# Protein abundance in unstimulated human A549 lung adenocarcinoma cells [1-306 of 9506]

A549 is a widely used human lung adenocarcinoma cell line. Whole-cell lysates of unstimulated cells, serum-starved for 4 hours after 48 hours without a medium change, were profiled by single-shot label-free mass spectrometry within a 33-cell-line proteome atlas.

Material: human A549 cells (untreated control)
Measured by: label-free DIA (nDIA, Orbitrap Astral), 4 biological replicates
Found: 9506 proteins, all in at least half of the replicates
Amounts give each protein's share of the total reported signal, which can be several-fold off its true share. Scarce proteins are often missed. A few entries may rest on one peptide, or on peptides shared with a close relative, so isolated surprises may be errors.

| gene name | share (%) |
| --- | --- |
| H4C1 | 1.4 |
| ACTB | 1.2 |
| H1-3 | 1.2 |
| KRT7 | 1.1 |
| EEF1A1 | 1.1 |
| GAPDH | 1 |
| H2AC4/H2AC25 | 0.98 |
| TUBA1B | 0.95 |
| H2BC21 | 0.81 |
| H2BC12L | 0.7 |
| PPIA | 0.67 |
| HSP90AB1 | 0.58 |
| TUBB4B | 0.56 |
| PKM | 0.53 |
| HSPA1A/HSPA1B | 0.4 |
| KRT8 | 0.4 |
| KRT18 | 0.4 |
| RPS27A | 0.39 |
| PFN1 | 0.38 |
| CFL1 | 0.37 |
| H3C1 | 0.36 |
| VIM | 0.36 |
| LDHA | 0.36 |
| ENO1 | 0.34 |
| TUBB | 0.34 |
| PRDX1 | 0.33 |
| LDHB | 0.31 |
| HSPA8 | 0.3 |
| RPL22 | 0.27 |
| ANXA2 | 0.26 |
| ALDOA | 0.26 |
| S100A11 | 0.26 |
| YWHAB | 0.26 |
| HSP90AA1 | 0.25 |
| HNRNPA2B1 | 0.24 |
| RPS25 | 0.24 |
| YWHAZ | 0.24 |
| ANXA1 | 0.24 |
| TXN | 0.23 |
| TRAP1 | 0.23 |
| CLIP3 | 0.23 |
| EIF5A | 0.22 |
| NCL | 0.22 |
| RDX | 0.22 |
| EIF4A2 | 0.21 |
| RPSA | 0.21 |
| SLC25A5 | 0.21 |
| NPM1 | 0.21 |
| HSPE1 | 0.2 |
| RAN | 0.2 |
| RPLP2 | 0.2 |
| PPIAL4H | 0.2 |
| LCP1 | 0.2 |
| PGK1 | 0.19 |
| RPL7A | 0.18 |
| HSPD1 | 0.18 |
| RPL7 | 0.18 |
| PLP2 | 0.18 |
| TPI1 | 0.18 |
| G6PD | 0.17 |
| RPS13 | 0.17 |
| TKT | 0.17 |
| RPS8 | 0.17 |
| RPS3 | 0.17 |
| RPL12 | 0.16 |
| NME2 | 0.16 |
| RPS19 | 0.15 |
| RPL15 | 0.15 |
| TAGLN2 | 0.15 |
| HSPB1 | 0.15 |
| VDAC1 | 0.15 |
| RPS16 | 0.15 |
| H1-2 | 0.15 |
| RPL4 | 0.15 |
| UCHL1 | 0.15 |
| ACTN1 | 0.15 |
| EEF1D | 0.15 |
| RPL24 | 0.15 |
| CALML3 | 0.15 |
| RPS10 | 0.15 |
| RPS14 | 0.14 |
| AGR3 | 0.14 |
| RPL26 | 0.14 |
| GSTP1 | 0.14 |
| SPATC1L | 0.14 |
| RPL23A | 0.14 |
| HNRNPA1 | 0.14 |
| YWHAE | 0.14 |
| RPL13 | 0.14 |
| FLNA | 0.14 |
| PTMS | 0.14 |
| HSPA9 | 0.14 |
| RPL27A | 0.14 |
| HSPA5 | 0.14 |
| EEF2 | 0.14 |
| FLNB | 0.14 |
| PPIB | 0.13 |
| NQO1 | 0.13 |
| PRDX6 | 0.13 |
| HNRNPK | 0.13 |
| RPS4X | 0.13 |
| PTMA | 0.13 |
| ANXA5 | 0.13 |
| S100A6 | 0.13 |
| PABPC1 | 0.13 |
| TALDO1 | 0.13 |
| ENO3 | 0.13 |
| HNRNPU | 0.13 |
| RACK1 | 0.13 |
| AHCY | 0.13 |
| NACA | 0.13 |
| ATP5F1A | 0.13 |
| ARF3 | 0.12 |
| RPLP0 | 0.12 |
| CLTC | 0.12 |
| ACTN4 | 0.12 |
| AKR1B1 | 0.12 |
| GPI | 0.12 |
| RPL18 | 0.12 |
| RPLP1 | 0.12 |
| RPL14 | 0.12 |
| PHB1 | 0.12 |
| ACTG1 | 0.11 |
| H2AZ1/H2AZ2 | 0.11 |
| HMGB1 | 0.11 |
| RPS18 | 0.11 |
| PGAM1 | 0.11 |
| EEF1G | 0.11 |
| SRSF7 | 0.11 |
| RPL19 | 0.11 |
| EIF4A1 | 0.11 |
| RPS9 | 0.11 |
| STMN2 | 0.11 |
| DHX9 | 0.11 |
| RAB1B | 0.11 |
| PRDX3 | 0.11 |
| P4HB | 0.11 |
| RPS28 | 0.11 |
| HSP90B1 | 0.11 |
| RPS7 | 0.11 |
| PGD | 0.11 |
| TPM4 | 0.11 |
| PHB2 | 0.11 |
| VCP | 0.1 |
| RPL27 | 0.1 |
| CCT2 | 0.1 |
| HNRNPC | 0.1 |
| RPS2 | 0.1 |
| HNRNPD | 0.1 |
| PDIA6 | 0.1 |
| S100A4 | 0.098 |
| RPL9 | 0.098 |
| RPL8 | 0.098 |
| TUBA4A | 0.097 |
| RPL31 | 0.097 |
| MYL6B | 0.095 |
| SNRPD3 | 0.095 |
| ACLY | 0.094 |
| CLIC1 | 0.093 |
| AKR1D1 | 0.093 |
| STIP1 | 0.092 |
| SLC3A2 | 0.092 |
| MYH9 | 0.092 |
| UGDH | 0.091 |
| MT-CO2 | 0.091 |
| PEBP1 | 0.091 |
| MIF | 0.091 |
| ATP5F1B | 0.091 |
| TPM3 | 0.091 |
| FAU | 0.09 |
| CALR | 0.09 |
| LGALS1 | 0.09 |
| RPS23 | 0.09 |
| PCBP1 | 0.09 |
| RPL6 | 0.088 |
| PSMB6 | 0.088 |
| VDAC3 | 0.088 |
| VDAC2 | 0.087 |
| CCT6A | 0.087 |
| MDH1 | 0.087 |
| ATAD3B | 0.086 |
| NME1 | 0.085 |
| ANXA4 | 0.085 |
| RPL35 | 0.084 |
| ILF2 | 0.084 |
| AKR1C1 | 0.084 |
| CPS1 | 0.084 |
| RPL11 | 0.084 |
| C1QBP | 0.084 |
| RPL29 | 0.084 |
| RPS20 | 0.082 |
| SETSIP | 0.082 |
| MDH2 | 0.082 |
| LASP1 | 0.082 |
| SRSF3 | 0.082 |
| DDX39A | 0.081 |
| LRRC59 | 0.081 |
| PA2G4 | 0.08 |
| STMN1 | 0.08 |
| PDIA3 | 0.079 |
| CANX | 0.078 |
| CACYBP | 0.078 |
| SRSF1 | 0.078 |
| NAP1L1 | 0.077 |
| XRCC6 | 0.077 |
| COX5B | 0.076 |
| AHNAK | 0.076 |
| RPL13A | 0.076 |
| DDX5 | 0.075 |
| SEC61G | 0.075 |
| PABPN1 | 0.075 |
| GSTO1 | 0.075 |
| RPL17 | 0.074 |
| RPL5 | 0.074 |
| HNRNPL | 0.074 |
| HNRNPDL | 0.074 |
| ALDH1A1 | 0.074 |
| APRT | 0.074 |
| RPL35A | 0.073 |
| RPL10A | 0.073 |
| CSE1L | 0.073 |
| BASP1 | 0.073 |
| ARHGDIA | 0.073 |
| RPL21 | 0.072 |
| XRCC5 | 0.072 |
| RPS11 | 0.072 |
| HNRNPM | 0.072 |
| BLVRB | 0.072 |
| TMSB10 | 0.072 |
| DENND2A | 0.072 |
| PFKP | 0.072 |
| PSMA8 | 0.071 |
| RPS3A | 0.071 |
| GOT2 | 0.071 |
| PPA1 | 0.071 |
| HNRNPH1 | 0.071 |
| CS | 0.071 |
| PDIA4 | 0.07 |
| LMNA | 0.07 |
| TUFM | 0.07 |
| CCT6B | 0.07 |
| RPS6 | 0.07 |
| MTHFD1 | 0.069 |
| ATP5MF | 0.069 |
| GLRX3 | 0.069 |
| EEF1B2 | 0.069 |
| PRDX5 | 0.068 |
| PSMA5 | 0.068 |
| H1-4 | 0.068 |
| CCT8 | 0.068 |
| TMPO | 0.068 |
| PCBP2 | 0.067 |
| SOD1 | 0.067 |
| SLC25A3 | 0.067 |
| EZR | 0.067 |
| GDI2 | 0.067 |
| ARPC4 | 0.067 |
| HNRNPA3 | 0.066 |
| H3-7 | 0.066 |
| RAB5A | 0.065 |
| SFPQ | 0.065 |
| S100A10 | 0.065 |
| MAT2A | 0.064 |
| PTGES3 | 0.064 |
| CCT3 | 0.064 |
| COX7C | 0.064 |
| SUMO2 | 0.064 |
| SSB | 0.064 |
| ARF4 | 0.063 |
| TUBB6 | 0.063 |
| UBA1 | 0.063 |
| TCP1 | 0.062 |
| CALM1/CALM2/CALM3 | 0.062 |
| PSAT1 | 0.062 |
| YBX1 | 0.062 |
| MSN | 0.061 |
| PYGM | 0.061 |
| CCT7 | 0.061 |
| DDX3Y | 0.061 |
| WDR1 | 0.06 |
| FSCN1 | 0.06 |
| PSMA6 | 0.06 |
| RPS17 | 0.06 |
| SSR4 | 0.06 |
| RPL38 | 0.06 |
| HMGB3 | 0.06 |
| UBE2NL | 0.059 |
| RPL3 | 0.059 |
| SLC25A6 | 0.058 |
| RPL28 | 0.058 |
| GANAB | 0.058 |
| ATIC | 0.058 |
| MYH10 | 0.057 |
| SAXO3 | 0.057 |
| TXNRD1 | 0.057 |
| PTBP1 | 0.057 |
| RPS12 | 0.057 |
| FKBP4 | 0.057 |
| RPS24 | 0.057 |
| RAB11B | 0.056 |
| CSTB | 0.056 |
| RPS15A | 0.056 |
| ANP32B | 0.056 |
| ATP5PD | 0.056 |
| SNRPD2 | 0.056 |
| KPNB1 | 0.056 |

Keratins 7, 8 and 18 rank near the top alongside histones, actin and glycolytic enzymes, consistent with an epithelial carcinoma. Antioxidant proteins such as thioredoxin and peroxiredoxin-1 are prominent; A549 is known to carry constitutively active NRF2 signalling. Peptides shared between close paralogs can be credited to an unexpected family member.